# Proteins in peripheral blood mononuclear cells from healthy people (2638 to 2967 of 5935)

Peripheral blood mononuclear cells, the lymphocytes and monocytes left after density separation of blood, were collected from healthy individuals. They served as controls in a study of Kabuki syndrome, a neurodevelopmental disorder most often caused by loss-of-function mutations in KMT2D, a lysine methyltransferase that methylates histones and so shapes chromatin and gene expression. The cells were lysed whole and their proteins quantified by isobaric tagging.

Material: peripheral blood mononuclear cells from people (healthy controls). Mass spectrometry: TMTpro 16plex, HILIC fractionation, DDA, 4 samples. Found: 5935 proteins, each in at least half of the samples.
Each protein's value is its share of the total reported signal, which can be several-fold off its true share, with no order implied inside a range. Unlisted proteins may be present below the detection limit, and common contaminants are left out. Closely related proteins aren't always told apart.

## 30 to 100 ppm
- ABCB7 (Iron-sulfur clusters transporter ABCB7, mitochondrial) [O75027]
- ABCC1 (Multidrug resistance-associated protein 1) [P33527]
- ACSF2 (Medium-chain acyl-CoA ligase ACSF2, mitochondrial) [Q96CM8]
- ACYP1 (Acylphosphatase-1) [P07311]
- ACYP2 (Acylphosphatase-2) [P14621]
- ADAP1 (Arf-GAP with dual PH domain-containing protein 1) [O75689]
- ADPRS (ADP-ribosylhydrolase ARH3) [Q9NX46]
- AFG2A (ATPase family gene 2 protein homolog A) [Q8NB90]
- AGO1 (Protein argonaute-1) [Q9UL18]
- AGTRAP (Type-1 angiotensin II receptor-associated protein) [Q6RW13]
- AHCYL1 (S-adenosylhomocysteine hydrolase-like protein 1) [O43865]
- AKAP8L (A-kinase anchor protein 8-like) [Q9ULX6]
- ANK1 (Ankyrin-1) [P16157]
- ANKRD13A (Ankyrin repeat domain-containing protein 13A) [Q8IZ07]
- ANTXR2 (Anthrax toxin receptor 2) [P58335]
- APOC3 (Apolipoprotein C-III) [P02656]
- APOOL (MICOS complex subunit MIC27) [Q6UXV4]
- ARF4 (ADP-ribosylation factor 4) [P18085]
- ARF5 (ADP-ribosylation factor 5) [P84085]
- ARFGEF2 (Brefeldin A-inhibited guanine nucleotide-exchange protein 2) [Q9Y6D5]
- ARID1B (AT-rich interactive domain-containing protein 1B) [Q8NFD5]
- ARMC10 (Armadillo repeat-containing protein 10) [Q8N2F6]
- ARMCX3 (Armadillo repeat-containing X-linked protein 3) [Q9UH62]
- ASCC1 (Activating signal cointegrator 1 complex subunit 1) [Q8N9N2]
- ASF1A (Histone chaperone ASF1A) [Q9Y294]
- ATF7IP (Activating transcription factor 7-interacting protein 1) [Q6VMQ6]
- ATG5 (Autophagy protein 5) [Q9H1Y0]
- ATP11B (Phospholipid-transporting ATPase IF) [Q9Y2G3]
- ATP5MK (ATP synthase F(0) complex subunit k, mitochondrial) [Q96IX5]
- ATXN10 (Ataxin-10) [Q9UBB4]
- BANF1 (Barrier-to-autointegration factor) [O75531]
- BCAS2 (Pre-mRNA-splicing factor SPF27) [O75934]
- BCL11B (B-cell lymphoma/leukemia 11B) [Q9C0K0]
- BID (BH3-interacting domain death agonist) [P55957]
- BOP1 (Ribosome biogenesis protein BOP1) [Q14137]
- BORCS6 (BLOC-1-related complex subunit 6) [Q96GS4]
- BRCC3 (Lys-63-specific deubiquitinase BRCC36) [P46736]
- BRMS1 (Breast cancer metastasis-suppressor 1) [Q9HCU9]
- CAMK2G (Calcium/calmodulin-dependent protein kinase type II subunit gamma) [Q13555]
- CARS2 (Probable cysteine--tRNA ligase, mitochondrial) [Q9HA77]
- CC2D1B (Coiled-coil and C2 domain-containing protein 1B) [Q5T0F9]
- CCDC124 (Coiled-coil domain-containing protein 124) [Q96CT7]
- CCDC25 (Coiled-coil domain-containing protein 25) [Q86WR0]
- CCDC86 (Coiled-coil domain-containing protein 86) [Q9H6F5]
- CCZ1B/CCZ1 (Vacuolar fusion protein CCZ1 homolog B) [P86790]
- CD3D (T-cell surface glycoprotein CD3 delta chain) [P04234]
- CD8A (T-cell surface glycoprotein CD8 alpha chain) [P01732]
- CDS2 (Phosphatidate cytidylyltransferase 2) [O95674]
- CEBPB (CCAAT/enhancer-binding protein beta) [P17676]
- CEBPZ (CCAAT/enhancer-binding protein zeta) [Q03701]
- CETN2 (Centrin-2) [P41208]
- CFAP20 (Cilia- and flagella-associated protein 20) [Q9Y6A4]
- CHCHD4 (Mitochondrial intermembrane space import and assembly protein 40) [Q8N4Q1]
- CHM (Rab proteins geranylgeranyltransferase component A 1) [P24386]
- CLASP1 (CLIP-associating protein 1) [Q7Z460]
- CLEC1B (C-type lectin domain family 1 member B) [Q9P126]
- CLIC3 (Chloride intracellular channel protein 3) [O95833]
- CLYBL (Citramalyl-CoA lyase, mitochondrial) [Q8N0X4]
- CMTM3 (CKLF-like MARVEL transmembrane domain-containing protein 3) [Q96MX0]
- CNOT2 (CCR4-NOT transcription complex subunit 2) [Q9NZN8]
- CNOT9 (CCR4-NOT transcription complex subunit 9) [Q92600]
- CNPY4 (Protein canopy homolog 4) [Q8N129]
- COMMD10 (COMM domain-containing protein 10) [Q9Y6G5]
- COPS7A (COP9 signalosome complex subunit 7a) [Q9UBW8]
- COPS8 (COP9 signalosome complex subunit 8) [Q99627]
- CPOX (Oxygen-dependent coproporphyrinogen-III oxidase, mitochondrial) [P36551]
- CR1 (Complement receptor type 1) [P17927]
- CSNK1G3/CSNK1G1 (Casein kinase I isoform gamma-3) [Q9Y6M4]
- CUTC (Copper homeostasis protein cutC homolog) [Q9NTM9]
- CYC1 (Cytochrome c1, heme protein, mitochondrial) [P08574]
- CYTH4 (Cytohesin-4) [Q9UIA0]
- DAD1 (Dolichyl-diphosphooligosaccharide--protein glycosyltransferase subunit DAD1) [P61803]
- DBT (Lipoamide acyltransferase component of branched-chain alpha-keto acid dehydrogenase complex, mitochondrial) [P11182]
- DDX50 (ATP-dependent RNA helicase DDX50) [Q9BQ39]
- DDX54 (ATP-dependent RNA helicase DDX54) [Q8TDD1]
- DDX55 (ATP-dependent RNA helicase DDX55) [Q8NHQ9]
- DENND3 (DENN domain-containing protein 3) [A2RUS2]
- DENND4A (C-myc promoter-binding protein) [Q7Z401]
- DENND4B (DENN domain-containing protein 4B) [O75064]
- DENND4C (DENN domain-containing protein 4C) [Q5VZ89]
- DHX29 (ATP-dependent RNA helicase DHX29) [Q7Z478]
- DICER1 (Endoribonuclease Dicer) [Q9UPY3]
- DMAC2L (ATP synthase subunit s, mitochondrial) [Q99766]
- DMTN (Dematin) [Q08495]
- DNAJB2 (DnaJ homolog subfamily B member 2) [P25686]
- DYNC1LI2 (Cytoplasmic dynein 1 light intermediate chain 2) [O43237]
- DYRK1A (Dual specificity tyrosine-phosphorylation-regulated kinase 1A) [Q13627]
- ECI2 (Enoyl-CoA delta isomerase 2) [O75521]
- EDC3 (Enhancer of mRNA-decapping protein 3) [Q96F86]
- EED (Polycomb protein EED) [O75530]
- EFR3A (Protein EFR3 homolog A) [Q14156]
- EIPR1 (EARP and GARP complex-interacting protein 1) [Q53HC9]
- ELAC2 (Zinc phosphodiesterase ELAC protein 2) [Q9BQ52]
- ELANE (Neutrophil elastase) [P08246]
- ELMOD2 (ELMO domain-containing protein 2) [Q8IZ81]
- EPN1 (Epsin-1) [Q9Y6I3]
- ERCC5 (DNA excision repair protein ERCC-5) [P28715]
- ERLIN1 (Erlin-1) [O75477]
- ESAM (Endothelial cell-selective adhesion molecule) [Q96AP7]
- FCGRT (IgG receptor FcRn large subunit p51) [P55899]
- FCSK (L-fucose kinase) [Q8N0W3]
- FHIP2A (FHF complex subunit HOOK interacting protein 2A) [Q5W0V3]
- FLAD1 (FAD synthase) [Q8NFF5]
- FMR1 (Fragile X messenger ribonucleoprotein 1) [Q06787]
- FOXK1 (Forkhead box protein K1) [P85037]
- FOXO1 (Forkhead box protein O1) [Q12778]
- FUNDC2 (FUN14 domain-containing protein 2) [Q9BWH2]
- GALM (Galactose mutarotase) [Q96C23]
- GALT (Galactose-1-phosphate uridylyltransferase) [P07902]
- GEMIN5 (Gem-associated protein 5) [Q8TEQ6]
- GK/GK3 (Glycerol kinase) [P32189]
- GLA (Alpha-galactosidase A) [P06280]
- GM2A (Ganglioside GM2 activator) [P17900]
- GMEB1 (Glucocorticoid modulatory element-binding protein 1) [Q9Y692]
- GNG2 (Guanine nucleotide-binding protein G(I)/G(S)/G(O) subunit gamma-2) [P59768]
- GNPAT (Dihydroxyacetone phosphate acyltransferase) [O15228]
- GNPDA1 (Glucosamine-6-phosphate deaminase 1) [P46926]
- GPAA1 (GPI-anchor transamidase component GPAA1) [O43292]
- GPD1L (Glycerol-3-phosphate dehydrogenase 1-like protein) [Q8N335]
- GPKOW (G-patch domain and KOW motifs-containing protein) [Q92917]
- GRAP (GRB2-related adapter protein) [Q13588]
- GTF3C3 (General transcription factor 3C polypeptide 3) [Q9Y5Q9]
- GTF3C4 (General transcription factor 3C polypeptide 4) [Q9UKN8]
- HACD3 (Very-long-chain (3R)-3-hydroxyacyl-CoA dehydratase 3) [Q9P035]
- HAGH (Hydroxyacylglutathione hydrolase, mitochondrial) [Q16775]
- HDAC3 (Histone deacetylase 3) [O15379]
- HEXIM1 (Protein HEXIM1) [O94992]
- HIP1 (Huntingtin-interacting protein 1) [O00291]
- HMGB3 (High mobility group protein B3) [O15347]
- IAH1 (Isoamyl acetate-hydrolyzing esterase 1 homolog) [Q2TAA2]
- IFIT3 (Interferon-induced protein with tetratricopeptide repeats 3) [O14879]
- IKBIP (Inhibitor of nuclear factor kappa-B kinase-interacting protein) [Q70UQ0]
- ING1 (Inhibitor of growth protein 1) [Q9UK53]
- INPP5B (Type II inositol 1,4,5-trisphosphate 5-phosphatase) [P32019]
- INPP5K (Inositol polyphosphate 5-phosphatase K) [Q9BT40]
- INTS1 (Integrator complex subunit 1) [Q8N201]
- IQSEC1 (IQ motif and SEC7 domain-containing protein 1) [Q6DN90]
- IRF2BP1 (Interferon regulatory factor 2-binding protein 1) [Q8IU81]
- IRF3 (Interferon regulatory factor 3) [Q14653]
- IRF8 (Interferon regulatory factor 8) [Q02556]
- ITGA4 (Integrin alpha-4) [P13612]
- JAM3 (Junctional adhesion molecule C) [Q9BX67]
- KIAA0513 (Uncharacterized protein KIAA0513) [O60268]
- KIAA0930 (Uncharacterized protein KIAA0930) [Q6ICG6]
- KIN (DNA/RNA-binding protein KIN17) [O60870]
- KMT2A (Histone-lysine N-methyltransferase 2A) [Q03164]
- KRR1 (KRR1 small subunit processome component homolog) [Q13601]
- L2HGDH (L-2-hydroxyglutarate dehydrogenase, mitochondrial) [Q9H9P8]
- LEMD3 (Inner nuclear membrane protein Man1) [Q9Y2U8]
- LEO1 (RNA polymerase-associated protein LEO1) [Q8WVC0]
- LGALS3 (Galectin-3) [P17931]
- LIG1 (DNA ligase 1) [P18858]
- LILRB2 (Leukocyte immunoglobulin-like receptor subfamily B member 2) [Q8N423]
- LPP (Lipoma-preferred partner) [Q93052]
- LY75 (Lymphocyte antigen 75) [O60449]
- MAGT1 (Dolichyl-diphosphooligosaccharide--protein glycosyltransferase subunit MAGT1) [Q9H0U3]
- MAP4K1 (Mitogen-activated protein kinase kinase kinase kinase 1) [Q92918]
- MAPK13 (Mitogen-activated protein kinase 13) [O15264]
- MAPK3 (Mitogen-activated protein kinase 3) [P27361]
- MBP (Myelin basic protein) [P02686]
- MDN1 (Midasin) [Q9NU22]
- METTL14 (N(6)-adenosine-methyltransferase non-catalytic subunit METTL14) [Q9HCE5]
- MGAT1 (Alpha-1,3-mannosyl-glycoprotein 2-beta-N-acetylglucosaminyltransferase) [P26572]
- MICU1 (Calcium uptake protein 1, mitochondrial) [Q9BPX6]
- MIDEAS (Mitotic deacetylase-associated SANT domain protein) [Q6PJG2]
- MOSPD2 (Motile sperm domain-containing protein 2) [Q8NHP6]
- MPHOSPH10 (U3 small nucleolar ribonucleoprotein protein MPP10) [O00566]
- MRPS15 (Small ribosomal subunit protein uS15m) [P82914]
- MRPS31 (Small ribosomal subunit protein mS31) [Q92665]
- MRRF (Ribosome-recycling factor, mitochondrial) [Q96E11]
- MTHFR (Methylenetetrahydrofolate reductase (NADPH)) [P42898]
- MTMR3 (Phosphatidylinositol-3,5-bisphosphate 3-phosphatase MTMR3) [Q13615]
- NAA10 (N-alpha-acetyltransferase 10) [P41227]
- NAA16 (N-alpha-acetyltransferase 16, NatA auxiliary subunit) [Q6N069]
- NAT1 (Arylamine N-acetyltransferase 1) [P18440]
- NAXE (NAD(P)H-hydrate epimerase) [Q8NCW5]
- NCBP2 (Nuclear cap-binding protein subunit 2) [P52298]
- NCK2 (Cytoplasmic protein NCK2) [O43639]
- NDUFA11 (NADH dehydrogenase [ubiquinone] 1 alpha subcomplex subunit 11) [Q86Y39]
- NDUFA13 (NADH dehydrogenase [ubiquinone] 1 alpha subcomplex subunit 13) [Q9P0J0]
- NDUFAF2 (NADH dehydrogenase [ubiquinone] 1 alpha subcomplex assembly factor 2) [Q8N183]
- NDUFB5 (NADH dehydrogenase [ubiquinone] 1 beta subcomplex subunit 5, mitochondrial) [O43674]
- NEK7 (Serine/threonine-protein kinase Nek7) [Q8TDX7]
- NELFE (Negative elongation factor E) [P18615]
- NENF (Neudesin) [Q9UMX5]
- NFS1 (Cysteine desulfurase) [Q9Y697]
- NGLY1 (Peptide-N(4)-(N-acetyl-beta-glucosaminyl)asparagine amidase) [Q96IV0]
- NOL11 (Nucleolar protein 11) [Q9H8H0]
- NOP14 (Nucleolar protein 14) [P78316]
- NOSIP (Nitric oxide synthase-interacting protein) [Q9Y314]
- NR3C1 (Glucocorticoid receptor) [P04150]
- NUB1 (NEDD8 ultimate buster 1) [Q9Y5A7]
- NUDT16 (U8 snoRNA-decapping enzyme) [Q96DE0]
- NUDT19 (Acyl-coenzyme A diphosphatase NUDT19) [A8MXV4]
- OS9 (Protein OS-9) [Q13438]
- OSBPL9 (Oxysterol-binding protein-related protein 9) [Q96SU4]
- PAFAH1B3 (Platelet-activating factor acetylhydrolase IB subunit alpha1) [Q15102]
- PAIP2 (Polyadenylate-binding protein-interacting protein 2) [Q9BPZ3]
- PANK4 (4'-phosphopantetheine phosphatase) [Q9NVE7]
- PARP9 (Protein mono-ADP-ribosyltransferase PARP9) [Q8IXQ6]
- PAXBP1 (PAX3- and PAX7-binding protein 1) [Q9Y5B6]
- PCCB (Propionyl-CoA carboxylase beta chain, mitochondrial) [P05166]
- PCTP (Phosphatidylcholine transfer protein) [Q9UKL6]
- PDE6D (Retinal rod rhodopsin-sensitive cGMP 3',5'-cyclic phosphodiesterase subunit delta) [O43924]
- PDPK1/PDPK2P (3-phosphoinositide-dependent protein kinase 1) [O15530]
- PDRG1 (p53 and DNA damage-regulated protein 1) [Q9NUG6]
- PEA15 (Astrocytic phosphoprotein PEA-15) [Q15121]
- PFDN1 (Prefoldin subunit 1) [O60925]
- PFKM (ATP-dependent 6-phosphofructokinase, muscle type) [P08237]
- PGAM5 (Serine/threonine-protein phosphatase PGAM5, mitochondrial) [Q96HS1]
- PGRMC2 (Membrane-associated progesterone receptor component 2) [O15173]
- PHKA2 (Phosphorylase b kinase regulatory subunit alpha, liver isoform) [P46019]
- PHPT1 (14 kDa phosphohistidine phosphatase) [Q9NRX4]
- PHRF1 (PHD and RING finger domain-containing protein 1) [Q9P1Y6]
- PIGT (GPI-anchor transamidase component PIGT) [Q969N2]
- PITHD1 (PITH domain-containing protein 1) [Q9GZP4]
- PITPNM1 (Membrane-associated phosphatidylinositol transfer protein 1) [O00562]
- PLCB3 (1-phosphatidylinositol 4,5-bisphosphate phosphodiesterase beta-3) [Q01970]
- PLCL2 (Inactive phospholipase C-like protein 2) [Q9UPR0]
- PLPBP (Pyridoxal phosphate homeostasis protein) [O94903]
- PMPCA (Mitochondrial-processing peptidase subunit alpha) [Q10713]
- POLD1 (DNA polymerase delta catalytic subunit) [P28340]
- POLR2E (DNA-directed RNA polymerases I, II, and III subunit RPABC1) [P19388]
- POM121C/POM121 (Nuclear envelope pore membrane protein POM 121C) [A8CG34]
- POP1 (Ribonucleases P/MRP protein subunit POP1) [Q99575]
- PPFIA1 (Liprin-alpha-1) [Q13136]
- PPIL1 (Peptidyl-prolyl cis-trans isomerase-like 1) [Q9Y3C6]
- PPP1CC (Serine/threonine-protein phosphatase PP1-gamma catalytic subunit) [P36873]
- PPP2R1B (Serine/threonine-protein phosphatase 2A 65 kDa regulatory subunit A beta isoform) [P30154]
- PPP2R5D (Serine/threonine-protein phosphatase 2A 56 kDa regulatory subunit delta isoform) [Q14738]
- PPP3R1 (Calcineurin subunit B type 1) [P63098]
- PREB (Guanine nucleotide-exchange factor SEC12) [Q9HCU5]
- PRKRIP1 (PRKR-interacting protein 1) [Q9H875]
- PSMB2 (Proteasome subunit beta type-2) [P49721]
- PSMB4 (Proteasome subunit beta type-4) [P28070]
- PTEN (Phosphatidylinositol 3,4,5-trisphosphate 3-phosphatase and dual-specificity protein phosphatase PTEN) [P60484]
- PTPRA (Receptor-type tyrosine-protein phosphatase alpha) [P18433]
- PTPRCAP (Protein tyrosine phosphatase receptor type C-associated protein) [Q14761]
- PUM2 (Pumilio homolog 2) [Q8TB72]
- PUM3 (Pumilio homolog 3) [Q15397]
- PURB (Transcriptional regulator protein Pur-beta) [Q96QR8]
- RAB22A (Ras-related protein Rab-22A) [Q9UL26]
- RAB29 (Ras-related protein Rab-7L1) [O14966]
- RAB31 (Ras-related protein Rab-31) [Q13636]
- RAB33B (Ras-related protein Rab-33B) [Q9H082]
- RAB4B (Ras-related protein Rab-4B) [P61018]
- RAB5A (Ras-related protein Rab-5A) [P20339]
- RABGAP1L (Rab GTPase-activating protein 1-like) [Q5R372]
- RABL3 (Rab-like protein 3) [Q5HYI8]
- RALB (Ras-related protein Ral-B) [P11234]
- RALGAPA1 (Ral GTPase-activating protein subunit alpha-1) [Q6GYQ0]
- RASA1 (Ras GTPase-activating protein 1) [P20936]
- RBM3 (RNA-binding protein 3) [P98179]
- RBM34 (RNA-binding protein 34) [P42696]
- RBPJ (Recombining binding protein suppressor of hairless) [Q06330]
- RFC2 (Replication factor C subunit 2) [P35250]
- RFC3 (Replication factor C subunit 3) [P40938]
- RGS14 (Regulator of G-protein signaling 14) [O43566]
- RGS19 (Regulator of G-protein signaling 19) [P49795]
- RHOT2 (Mitochondrial Rho GTPase 2) [Q8IXI1]
- RIN3 (Ras and Rab interactor 3) [Q8TB24]
- RPA3 (Replication protein A 14 kDa subunit) [P35244]
- RPL37A (Large ribosomal subunit protein eL43) [P61513]
- RRAGC (Ras-related GTP-binding protein C) [Q9HB90]
- RRM2B (Ribonucleoside-diphosphate reductase subunit M2 B) [Q7LG56]
- RRS1 (Ribosome biogenesis regulatory protein homolog) [Q15050]
- RTN4IP1 (NAD(P)H oxidoreductase RTN4IP1, mitochondrial) [Q8WWV3]
- RUNX3 (Runt-related transcription factor 3) [Q13761]
- SDR39U1 (Epimerase family protein SDR39U1) [Q9NRG7]
- SERPINE2 (Glia-derived nexin) [P07093]
- SGPL1 (Sphingosine-1-phosphate lyase 1) [O95470]
- SH2D3C (SH2 domain-containing protein 3C) [Q8N5H7]
- SIGLEC5/SIGLEC14 (Sialic acid-binding Ig-like lectin 5) [O15389]
- SIGLEC9 (Sialic acid-binding Ig-like lectin 9) [Q9Y336]
- SIRT2 (NAD-dependent protein deacetylase sirtuin-2) [Q8IXJ6]
- SLC27A1 (Long-chain fatty acid transport protein 1) [Q6PCB7]
- SLC35A4 (SLC35A4 upstream open reading frame protein) [L0R6Q1]
- SNAP29 (Synaptosomal-associated protein 29) [O95721]
- SNX12 (Sorting nexin-12) [Q9UMY4]
- SP110 (Sp110 nuclear body protein) [Q9HB58]
- SPART (Spartin) [Q8N0X7]
- SPEN (Msx2-interacting protein) [Q96T58]
- SPI1 (Transcription factor PU.1) [P17947]
- SRCAP (Helicase SRCAP) [Q6ZRS2]
- SRGAP2/SRGAP2B (SLIT-ROBO Rho GTPase-activating protein 2) [O75044]
- SSR4 (Translocon-associated protein subunit delta) [P51571]
- STRN3 (Striatin-3) [Q13033]
- SUGP1 (SURP and G-patch domain-containing protein 1) [Q8IWZ8]
- SULT1B1 (Sulfotransferase 1B1) [O43704]
- SURF6 (Surfeit locus protein 6) [O75683]
- SYNJ1 (Synaptojanin-1) [O43426]
- TARS2 (Threonine--tRNA ligase, mitochondrial) [Q9BW92]
- TBC1D2 (TBC1 domain family member 2A) [Q9BYX2]
- TCL1A (T-cell leukemia/lymphoma protein 1A) [P56279]
- TFRC (Transferrin receptor protein 1) [P02786]
- THOC6 (THO complex subunit 6) [Q86W42]
- TM9SF4 (Transmembrane 9 superfamily member 4) [Q92544]
- TMA7/TMA7B (Translation machinery-associated protein 7) [Q9Y2S6]
- TMED4 (Transmembrane emp24 domain-containing protein 4) [Q7Z7H5]
- TMEM192 (Transmembrane protein 192) [Q8IY95]
- TMEM40 (Transmembrane protein 40) [Q8WWA1]
- TOMM40 (Mitochondrial import receptor subunit TOM40 homolog) [O96008]
- TOR1B (Torsin-1B) [O14657]
- TP53RK (EKC/KEOPS complex subunit TP53RK) [Q96S44]
- TPT1 (Translationally-controlled tumor protein) [P13693]
- TRADD (Tumor necrosis factor receptor type 1-associated DEATH domain protein) [Q15628]
- TRAPPC10 (Trafficking protein particle complex subunit 10) [P48553]
- TRAPPC4 (Trafficking protein particle complex subunit 4) [Q9Y296]
- TREML1 (Trem-like transcript 1 protein) [Q86YW5]
- TRMT10C (tRNA methyltransferase 10 homolog C) [Q7L0Y3]
- TRMT6 (tRNA (adenine(58)-N(1))-methyltransferase non-catalytic subunit TRM6) [Q9UJA5]
- TSFM (Elongation factor Ts, mitochondrial) [P43897]
- TSR1 (Pre-rRNA-processing protein TSR1 homolog) [Q2NL82]
- TUT7 (Terminal uridylyltransferase 7) [Q5VYS8]
- U2AF1 (Splicing factor U2AF 35 kDa subunit) [Q01081]
- UBR1 (E3 ubiquitin-protein ligase UBR1) [Q8IWV7]
- UBR7 (Putative E3 ubiquitin-protein ligase UBR7) [Q8N806]
- UPF3B (Regulator of nonsense transcripts 3B) [Q9BZI7]
- VAMP7 (Vesicle-associated membrane protein 7) [P51809]
- VPS8 (Vacuolar protein sorting-associated protein 8 homolog) [Q8N3P4]
- VRK1 (Serine/threonine-protein kinase VRK1) [Q99986]
- WASH3P/WASH2P/WASHC1 (Putative WAS protein family homolog 3) [C4AMC7]
- WDFY1 (WD repeat and FYVE domain-containing protein 1) [Q8IWB7]
- WDR75 (WD repeat-containing protein 75) [Q8IWA0]
- XPO5 (Exportin-5) [Q9HAV4]
- XPO6 (Exportin-6) [Q96QU8]
- XRCC4 (DNA repair protein XRCC4) [Q13426]
- YEATS4 (YEATS domain-containing protein 4) [O95619]
- ZBTB7A (Zinc finger and BTB domain-containing protein 7A) [O95365]
- ZNF22 (Zinc finger protein 22) [P17026]